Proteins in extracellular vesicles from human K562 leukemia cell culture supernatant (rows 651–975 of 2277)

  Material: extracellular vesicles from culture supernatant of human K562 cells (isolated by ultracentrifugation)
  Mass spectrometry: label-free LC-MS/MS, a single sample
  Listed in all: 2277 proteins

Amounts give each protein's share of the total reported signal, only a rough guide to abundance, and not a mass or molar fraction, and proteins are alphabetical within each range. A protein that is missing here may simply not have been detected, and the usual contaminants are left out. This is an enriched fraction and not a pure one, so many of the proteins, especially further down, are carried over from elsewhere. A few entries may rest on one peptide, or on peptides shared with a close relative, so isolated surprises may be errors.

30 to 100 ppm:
{"gene": "AASS", "known_location": "mitochondrion"}
{"gene": "ABCC4", "known_location": "basolateral cell membrane and apical cell membrane"}
{"gene": "ABCE1", "known_location": "cytoplasm and mitochondrion"}
{"gene": "ACE", "known_location": "cell membrane and cytoplasm"}
{"gene": "ACO1", "known_location": "cytoplasm and cytosol"}
{"gene": "ACTN1", "known_location": "cytoplasm and cytoskeleton"}
{"gene": "ACTR2", "known_location": "cytoplasm and cytoskeleton"}
{"gene": "ADH5", "known_location": "cytoplasm"}
{"gene": "ADSL", "known_location": ""}
{"gene": "AGL", "known_location": "cytoplasm"}
{"gene": "AGRN", "known_location": "secreted and extracellular space"}
{"gene": "AIMP2", "known_location": "cytoplasm and cytosol"}
{"gene": "AKR1A1", "known_location": "cytoplasm and cytosol"}
{"gene": "ALDH9A1", "known_location": "cytoplasm and cytosol"}
{"gene": "AP1S1", "known_location": "Golgi and cytoplasmic vesicle membrane"}
{"gene": "AP2A2", "known_location": "cell membrane and membrane"}
{"gene": "AP3B1", "known_location": "cytoplasmic vesicle and clathrin-coated vesicle membrane"}
{"gene": "APEH", "known_location": "cytoplasm"}
{"gene": "ARCN1", "known_location": "cytoplasm and Golgi"}
{"gene": "ARF3", "known_location": "Golgi and cytoplasm"}
{"gene": "ARF4", "known_location": "Golgi and membrane"}
{"gene": "ARF6", "known_location": "cytoplasm and cytosol"}
{"gene": "ARHGAP12", "known_location": ""}
{"gene": "ARPC1B", "known_location": "cytoplasm and cytoskeleton"}
{"gene": "ARPC2", "known_location": "cytoplasm and cytoskeleton"}
{"gene": "ARRDC3", "known_location": "cytoplasm and cell membrane"}
{"gene": "ASAH1", "known_location": "lysosome and secreted"}
{"gene": "ASPM", "known_location": "cytoplasm and cytoskeleton"}
{"gene": "ASXL1", "known_location": "nucleus"}
{"gene": "ATP1B1", "known_location": "cell membrane and apical cell membrane"}
{"gene": "ATP6V1E1", "known_location": "apical cell membrane and cytoplasmic vesicle"}
{"gene": "ATP8A1", "known_location": "cytoplasmic vesicle and secretory vesicle"}
{"gene": "BMP2K", "known_location": "nucleus"}
{"gene": "BRIX1", "known_location": "nucleus and nucleolus"}
{"gene": "BTF3L4", "known_location": ""}
{"gene": "CAB39", "known_location": "cytoplasm"}
{"gene": "CALU", "known_location": "endoplasmic reticulum and Golgi"}
{"gene": "CAPG", "known_location": "nucleus and cytoplasm"}
{"gene": "CAPN2", "known_location": "cytoplasm and cell membrane"}
{"gene": "CAPNS1", "known_location": "cytoplasm and cell membrane"}
{"gene": "CAPRIN1", "known_location": "cytoplasm and cytoplasmic ribonucleoprotein granule"}
{"gene": "CARS1", "known_location": "cytoplasm"}
{"gene": "CAVIN1", "known_location": "membrane and caveola"}
{"gene": "CC2D1A", "known_location": "cytoplasm and nucleus"}
{"gene": "CCDC184", "known_location": ""}
{"gene": "CCNYL1", "known_location": "cell membrane"}
{"gene": "CD151", "known_location": "cell membrane"}
{"gene": "CD46", "known_location": "cytoplasmic vesicle and secretory vesicle"}
{"gene": "CDC23", "known_location": ""}
{"gene": "CDC42BPA", "known_location": "cytoplasm and cell projection"}
{"gene": "CDCP1", "known_location": "cell membrane and secreted"}
{"gene": "CDK2", "known_location": "cytoplasm and cytoskeleton"}
{"gene": "CHD4", "known_location": "nucleus and cytoplasm"}
{"gene": "CHPF", "known_location": "Golgi and cytoplasm"}
{"gene": "CLCN7", "known_location": "lysosome"}
{"gene": "CLDND1", "known_location": "cell junction and tight junction"}
{"gene": "CNDP2", "known_location": "cytoplasm"}
{"gene": "CNN2", "known_location": ""}
{"gene": "CNNM3", "known_location": "cell membrane"}
{"gene": "COG3", "known_location": "Golgi"}
{"gene": "COPG2", "known_location": "cytoplasm and cytosol"}
{"gene": "COPS2", "known_location": "cytoplasm and nucleus"}
{"gene": "CPNE1", "known_location": "nucleus and cytoplasm"}
{"gene": "CSDE1", "known_location": "cytoplasm and stress granule"}
{"gene": "CSNK2A1", "known_location": "nucleus"}
{"gene": "CSNK2A2", "known_location": "nucleus and cytoplasm"}
{"gene": "CST3", "known_location": "secreted"}
{"gene": "CTNND1", "known_location": "cell junction and adherens junction"}
{"gene": "CTTN", "known_location": "cytoplasm and cytoskeleton"}
{"gene": "CUL4A", "known_location": ""}
{"gene": "CYFIP2", "known_location": "cytoplasm and nucleus"}
{"gene": "CYRIB", "known_location": "membrane and mitochondrion"}
{"gene": "DDB1", "known_location": "cytoplasm and nucleus"}
{"gene": "DDOST", "known_location": "endoplasmic reticulum"}
{"gene": "DDR1", "known_location": "cell membrane and secreted"}
{"gene": "DDX1", "known_location": "nucleus and cytoplasm"}
{"gene": "DDX17", "known_location": "nucleus and nucleolus"}
{"gene": "DDX5", "known_location": "nucleus and nucleolus"}
{"gene": "DDX6", "known_location": "cytoplasm and p-body"}
{"gene": "DLK1", "known_location": "membrane and cytoplasm"}
{"gene": "DMBT1", "known_location": "secreted"}
{"gene": "DMKN", "known_location": "secreted"}
{"gene": "DNAJA2", "known_location": "membrane"}
{"gene": "DNAJC5", "known_location": "cytoplasm and cytosol"}
{"gene": "DNAJC7", "known_location": "cytoplasm and nucleus"}
{"gene": "DOCK9", "known_location": "endomembrane system"}
{"gene": "DSTN", "known_location": ""}
{"gene": "DTX4", "known_location": "cytoplasm"}
{"gene": "DYNC1LI1", "known_location": "cytoplasm and chromosome"}
{"gene": "EDC4", "known_location": "cytoplasm and p-body"}
{"gene": "EDF1", "known_location": "cytoplasm and nucleus"}
{"gene": "EEF1E1", "known_location": "cytoplasm and cytosol"}
{"gene": "EFHD2", "known_location": "membrane raft"}
{"gene": "EFR3A", "known_location": "cell membrane and cytoplasm"}
{"gene": "EHD4", "known_location": "early endosome membrane and recycling endosome membrane"}
{"gene": "EIF1AX", "known_location": "cytoplasm"}
{"gene": "EIF3D", "known_location": "cytoplasm"}
{"gene": "EIF3E", "known_location": "cytoplasm and nucleus"}
{"gene": "EIF3I", "known_location": "cytoplasm"}
{"gene": "EIF4A2", "known_location": ""}
{"gene": "EIF5", "known_location": "cytoplasm"}
{"gene": "EIF6", "known_location": "cytoplasm and nucleus"}
{"gene": "ELP1", "known_location": "cytoplasm and nucleus"}
{"gene": "EML2", "known_location": "cytoplasm and cytoskeleton"}
{"gene": "ENPP3", "known_location": "cell membrane and apical cell membrane"}
{"gene": "EPHA2", "known_location": "cell membrane and cell projection"}
{"gene": "EPHB4", "known_location": "cell membrane"}
{"gene": "EPHX2", "known_location": "cytoplasm and peroxisome"}
{"gene": "ERBB2", "known_location": "cell membrane and cell projection"}
{"gene": "ESD", "known_location": "cytoplasm and cytoplasmic vesicle"}
{"gene": "F10", "known_location": "secreted"}
{"gene": "FAM234A", "known_location": "membrane"}
{"gene": "FARSA", "known_location": "cytoplasm"}
{"gene": "FKBP5", "known_location": "cytoplasm and nucleus"}
{"gene": "FRRS1", "known_location": "membrane"}
{"gene": "GABARAPL2", "known_location": "cytoplasmic vesicle and autophagosome"}
{"gene": "GALM", "known_location": "cytoplasm"}
{"gene": "GALNT2", "known_location": "Golgi and secreted"}
{"gene": "GDF15", "known_location": "secreted"}
{"gene": "GLUL", "known_location": "cytoplasm and cytosol"}
{"gene": "GMPS", "known_location": "cytoplasm and cytosol"}
{"gene": "GNA11", "known_location": "cell membrane and cytoplasm"}
{"gene": "GNB1", "known_location": ""}
{"gene": "GP1BB", "known_location": "membrane"}
{"gene": "GPC1", "known_location": "cell membrane and endosome"}
{"gene": "GRB2", "known_location": "nucleus and cytoplasm"}
{"gene": "GSN", "known_location": "cytoplasm and cytoskeleton"}
{"gene": "GSS", "known_location": ""}
{"gene": "HDAC2", "known_location": "nucleus and cytoplasm"}
{"gene": "HDGF", "known_location": "nucleus and cytoplasm"}
{"gene": "HGS", "known_location": "cytoplasm and early endosome membrane"}
{"gene": "HMGN2", "known_location": "nucleus and cytoplasm"}
{"gene": "HNRNPD", "known_location": "nucleus and cytoplasm"}
{"gene": "HNRNPF", "known_location": "nucleus and nucleoplasm"}
{"gene": "HNRNPH1", "known_location": "nucleus and nucleoplasm"}
{"gene": "HP1BP3", "known_location": "nucleus and chromosome"}
{"gene": "HSPA4L", "known_location": "cytoplasm and nucleus"}
{"gene": "HSPH1", "known_location": "cytoplasm"}
{"gene": "IDH1", "known_location": "cytoplasm and cytosol"}
{"gene": "INPP4B", "known_location": ""}
{"gene": "IPO11", "known_location": "cytoplasm and nucleus"}
{"gene": "ITGB4", "known_location": "cell membrane and cell junction"}
{"gene": "JAK1", "known_location": "endomembrane system"}
{"gene": "KHDRBS1", "known_location": "nucleus and cytoplasm"}
{"gene": "KRAS", "known_location": "cell membrane and endomembrane system"}
{"gene": "LAMA5", "known_location": "secreted and extracellular space"}
{"gene": "LANCL1", "known_location": "cytoplasm and cell membrane"}
{"gene": "LAP3", "known_location": "cytoplasm"}
{"gene": "LGALS3", "known_location": "cytoplasm and nucleus"}
{"gene": "LGALS9", "known_location": "cytoplasm and nucleus"}
{"gene": "LIN7C", "known_location": "cell membrane and basolateral cell membrane"}
{"gene": "LMBRD1", "known_location": "endoplasmic reticulum and lysosome"}
{"gene": "LRRC57", "known_location": "membrane"}
{"gene": "LRRC8A", "known_location": "cell membrane and lysosome"}
{"gene": "LUC7L2", "known_location": "nucleus and nucleoplasm"}
{"gene": "MCM6", "known_location": "nucleus and chromosome"}
{"gene": "MELTF", "known_location": "cell membrane"}
{"gene": "MINK1", "known_location": "cytoplasm and postsynaptic density"}
{"gene": "MOV10", "known_location": "cytoplasm and p-body"}
{"gene": "MTA2", "known_location": "nucleus"}
{"gene": "MTREX", "known_location": "nucleus and nucleoplasm"}
{"gene": "MVB12A", "known_location": "cytoplasm and nucleus"}
{"gene": "MVD", "known_location": "cytoplasm"}
{"gene": "MVP", "known_location": "cytoplasm and nucleus"}
{"gene": "MYO1C", "known_location": "cytoplasm and nucleus"}
{"gene": "MYO1D", "known_location": "cytoplasm and perikaryon"}
{"gene": "MYO6", "known_location": "Golgi and nucleus"}
{"gene": "MYOF", "known_location": "cell membrane and nucleus"}
{"gene": "MYRF", "known_location": "endoplasmic reticulum and nucleus"}
{"gene": "NAPG", "known_location": "membrane and Golgi"}
{"gene": "NCKAP1", "known_location": "cell membrane and cell projection"}
{"gene": "NDRG2", "known_location": "cytoplasm and perinuclear region"}
{"gene": "NF2", "known_location": "cell projection and filopodium membrane"}
{"gene": "NIFK", "known_location": "nucleus and nucleolus"}
{"gene": "NMT1", "known_location": "cytoplasm and cytosol"}
{"gene": "NONO", "known_location": "nucleus and nucleolus"}
{"gene": "NPC1", "known_location": "late endosome membrane and lysosome"}
{"gene": "PABPC1", "known_location": "cytoplasm and stress granule"}
{"gene": "PAK2", "known_location": "cytoplasm and nucleus"}
{"gene": "PDCD10", "known_location": "cytoplasm and Golgi"}
{"gene": "PELP1", "known_location": "nucleus and nucleolus"}
{"gene": "PHACTR4", "known_location": "cytoplasm and cell projection"}
{"gene": "PIGR", "known_location": "cell membrane and secreted"}
{"gene": "PITPNB", "known_location": "Golgi and endoplasmic reticulum"}
{"gene": "PKLR", "known_location": ""}
{"gene": "PKP3", "known_location": "nucleus and cell junction"}
{"gene": "PLCB3", "known_location": "cytoplasm and membrane"}
{"gene": "PLD1", "known_location": "cytoplasm and perinuclear region"}
{"gene": "PLD3", "known_location": "endoplasmic reticulum and lysosome"}
{"gene": "POLR3E", "known_location": "nucleus"}
{"gene": "PPAT", "known_location": ""}
{"gene": "PPIB", "known_location": "virion and endoplasmic reticulum"}
{"gene": "PPM1F", "known_location": ""}
{"gene": "PPP1CB", "known_location": "cytoplasm and nucleus"}
{"gene": "PPP1CC", "known_location": "cytoplasm and nucleus"}
{"gene": "PRKAR2A", "known_location": "cytoplasm and cell membrane"}
{"gene": "PRPS1", "known_location": ""}
{"gene": "PRR4", "known_location": "secreted"}
{"gene": "PRRC1", "known_location": "Golgi and cytoplasm"}
{"gene": "PSMA3", "known_location": "cytoplasm and nucleus"}
{"gene": "PSMA5", "known_location": "cytoplasm and nucleus"}
{"gene": "PSMB5", "known_location": "cytoplasm and nucleus"}
{"gene": "PSMB7", "known_location": "cytoplasm and nucleus"}
{"gene": "PSMC4", "known_location": "cytoplasm and nucleus"}
{"gene": "PSMC5", "known_location": "cytoplasm and nucleus"}
{"gene": "PSMD14", "known_location": ""}
{"gene": "PSMG2", "known_location": "nucleus"}
{"gene": "PSTPIP2", "known_location": "cytoplasm and membrane"}
{"gene": "PTP4A1", "known_location": "cell membrane and early endosome"}
{"gene": "PTPRA", "known_location": "cell membrane and cell junction"}
{"gene": "PTPRJ", "known_location": "cell membrane and cell projection"}
{"gene": "PTTG1IP", "known_location": "membrane and cytoplasm"}
{"gene": "PXK", "known_location": "cytoplasm and cell membrane"}
{"gene": "RAB21", "known_location": "endoplasmic reticulum and Golgi"}
{"gene": "RAB4A", "known_location": "membrane and cytoplasm"}
{"gene": "RAB5C", "known_location": "cell membrane and early endosome membrane"}
{"gene": "RALY", "known_location": "nucleus"}
{"gene": "RAP1A", "known_location": "cell membrane and cytoplasm"}
{"gene": "RAP2C", "known_location": "cytoplasm and recycling endosome membrane"}
{"gene": "RBBP5", "known_location": "nucleus"}
{"gene": "REEP6", "known_location": "endoplasmic reticulum and cytoplasmic vesicle"}
{"gene": "RER1", "known_location": "Golgi"}
{"gene": "RNPEP", "known_location": "secreted"}
{"gene": "RO60", "known_location": "cytoplasm"}
{"gene": "ROCK1", "known_location": "cytoplasm and cytoskeleton"}
{"gene": "RP2", "known_location": "cell membrane and cell projection"}
{"gene": "RPA2", "known_location": "nucleus and pml body"}
{"gene": "RPF2", "known_location": "nucleus and nucleolus"}
{"gene": "RPL19", "known_location": "cytoplasm"}
{"gene": "RPL28", "known_location": "cytoplasm"}
{"gene": "RPL31", "known_location": "cytoplasm"}
{"gene": "RPL35", "known_location": "cytoplasm"}
{"gene": "RPL36AL", "known_location": "cytoplasm"}
{"gene": "RPL9", "known_location": "cytoplasm"}
{"gene": "RPN2", "known_location": "endoplasmic reticulum"}
{"gene": "RPS10", "known_location": "cytoplasm and nucleus"}
{"gene": "RPS12", "known_location": "cytoplasm and nucleus"}
{"gene": "RPS19", "known_location": "cytoplasm and nucleus"}
{"gene": "RPS24", "known_location": "cytoplasm and nucleus"}
{"gene": "RPS27L", "known_location": ""}
{"gene": "RPS28", "known_location": "cytoplasm and cytosol"}
{"gene": "RRP9", "known_location": "nucleus and nucleolus"}
{"gene": "RSL1D1", "known_location": "nucleus and nucleolus"}
{"gene": "RTCB", "known_location": "nucleus and cytoplasm"}
{"gene": "SCARB2", "known_location": "lysosome"}
{"gene": "SDCBP2", "known_location": "cytoplasm and nucleus"}
{"gene": "SEC22B", "known_location": "endoplasmic reticulum and Golgi"}
{"gene": "SEC23B", "known_location": "cytoplasmic vesicle and copii-coated vesicle membrane"}
{"gene": "SEH1L", "known_location": "chromosome and centromere"}
{"gene": "SEPTIN8", "known_location": "cytoplasm and cytoskeleton"}
{"gene": "SEPTIN9", "known_location": "cytoplasm and cytoskeleton"}
{"gene": "SERBP1", "known_location": "cytoplasm and nucleus"}
{"gene": "SERINC1", "known_location": "endoplasmic reticulum"}
{"gene": "SERINC5", "known_location": "cell membrane and cytoplasm"}
{"gene": "SERPINA12", "known_location": "secreted"}
{"gene": "SERPINB9", "known_location": "cytoplasm"}
{"gene": "SFPQ", "known_location": "nucleus and cytoplasm"}
{"gene": "SLC19A1", "known_location": "cell membrane and apical cell membrane"}
{"gene": "SLC22A8", "known_location": "basolateral cell membrane"}
{"gene": "SLC25A3", "known_location": "mitochondrion"}
{"gene": "SLC43A1", "known_location": "cell membrane and apical cell membrane"}
{"gene": "SLC4A2", "known_location": "apical cell membrane and basolateral cell membrane"}
{"gene": "SLC52A2", "known_location": "cell membrane"}
{"gene": "SLC6A6", "known_location": "cell membrane"}
{"gene": "SLC6A8", "known_location": "cell membrane and apical cell membrane"}
{"gene": "SLC7A6", "known_location": "cell membrane"}
{"gene": "SMC2", "known_location": "nucleus and cytoplasm"}
{"gene": "SMC3", "known_location": "nucleus and chromosome"}
{"gene": "SNF8", "known_location": "cytoplasm and endosome membrane"}
{"gene": "SNRPE", "known_location": "cytoplasm and cytosol"}
{"gene": "SPAST", "known_location": "membrane and endoplasmic reticulum"}
{"gene": "SPTA1", "known_location": "cytoplasm and cytoskeleton"}
{"gene": "SRPK1", "known_location": "cytoplasm and nucleus"}
{"gene": "SRRM1", "known_location": "nucleus"}
{"gene": "SRRM2", "known_location": "nucleus"}
{"gene": "SSRP1", "known_location": "nucleus and nucleolus"}
{"gene": "STAMBP", "known_location": "nucleus and membrane"}
{"gene": "STAT5A", "known_location": "cytoplasm and nucleus"}
{"gene": "STK26", "known_location": "cytoplasm and Golgi"}
{"gene": "STMN1", "known_location": "cytoplasm and cytoskeleton"}
{"gene": "STX2", "known_location": "membrane"}
{"gene": "STX8", "known_location": "membrane"}
{"gene": "SUB1", "known_location": "nucleus"}
{"gene": "SULF2", "known_location": "endoplasmic reticulum and Golgi"}
{"gene": "SUPT16H", "known_location": "nucleus and chromosome"}
{"gene": "TAGLN2", "known_location": ""}
{"gene": "TAOK1", "known_location": "cytoplasm"}
{"gene": "TAOK3", "known_location": "cytoplasm and cell membrane"}
{"gene": "TARDBP", "known_location": "nucleus and cytoplasm"}
{"gene": "TAX1BP1", "known_location": "cytoplasm and mitochondrion"}
{"gene": "TBC1D10B", "known_location": "cytoplasm and cell membrane"}
{"gene": "TBCD", "known_location": "cell junction and tight junction"}
{"gene": "TGFBR1", "known_location": "cell membrane and cell junction"}
{"gene": "TGM2", "known_location": "cytoplasm and cytosol"}
{"gene": "TGOLN2", "known_location": "cell membrane and Golgi"}
{"gene": "THBS1", "known_location": "secreted and cell surface"}
{"gene": "TKT", "known_location": ""}
{"gene": "TM9SF4", "known_location": "membrane and Golgi"}
{"gene": "TMC5", "known_location": "membrane"}
{"gene": "TMED2", "known_location": "cytoplasmic vesicle membrane and cytoplasmic vesicle"}
{"gene": "TMEM106B", "known_location": "late endosome membrane and lysosome"}
{"gene": "TMEM163", "known_location": "cytoplasmic vesicle and secretory vesicle"}
{"gene": "TMEM179B", "known_location": "membrane"}
{"gene": "TMEM181", "known_location": "membrane"}
{"gene": "TMEM63A", "known_location": "lysosome and early endosome membrane"}
{"gene": "TNFRSF10D", "known_location": "membrane"}
{"gene": "TPR", "known_location": "nucleus and nuclear pore complex"}
{"gene": "TRA2B", "known_location": "nucleus"}
{"gene": "TRIM25", "known_location": "cytoplasm and stress granule"}
{"gene": "UAP1", "known_location": "cytoplasm and cytosol"}
{"gene": "UBA6", "known_location": ""}
{"gene": "UBE2V1", "known_location": "nucleus"}
{"gene": "UGDH", "known_location": ""}
{"gene": "VAMP3", "known_location": "early endosome membrane and recycling endosome membrane"}
{"gene": "VDAC2", "known_location": "mitochondrion and membrane"}
{"gene": "VPS29", "known_location": "cytoplasm and membrane"}
{"gene": "WASF2", "known_location": "cytoplasm and cytoskeleton"}
{"gene": "WDR12", "known_location": "nucleus and nucleolus"}
{"gene": "WDR18", "known_location": "nucleus and nucleolus"}
{"gene": "XPO7", "known_location": "cytoplasm and nucleus"}
{"gene": "XPR1", "known_location": "cell membrane"}
{"gene": "YKT6", "known_location": "cytoplasm and cytosol"}
{"gene": "ZC3HAV1", "known_location": "cytoplasm and nucleus"}
{"gene": "ZG16B", "known_location": "secreted and cytoplasm"}
{"gene": "ZRANB2", "known_location": "nucleus"}